# sib2 – L-ornithine N(5)-monooxygenase in Schizosaccharomyces pombe [Q9P7T0]

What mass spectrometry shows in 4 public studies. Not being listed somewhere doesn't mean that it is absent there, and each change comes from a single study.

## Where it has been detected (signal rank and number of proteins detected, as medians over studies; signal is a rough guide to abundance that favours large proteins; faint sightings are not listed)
- cultured cells [#1600 of 2400 (3 studies, 760 to 1700)]

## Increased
- phosphate-free medium for 4 h vs before starvation, in Schizosaccharomyces pombe whole-cell lysates: 2.4×
- phosphate-free medium for 8 h vs before starvation, in Schizosaccharomyces pombe whole-cell lysates: 3×
- phosphate-free medium for 12 h vs before starvation, in Schizosaccharomyces pombe whole-cell lysates: 2.8×
- phosphate-free medium for 24 h vs before starvation, in Schizosaccharomyces pombe whole-cell lysates: 2.3×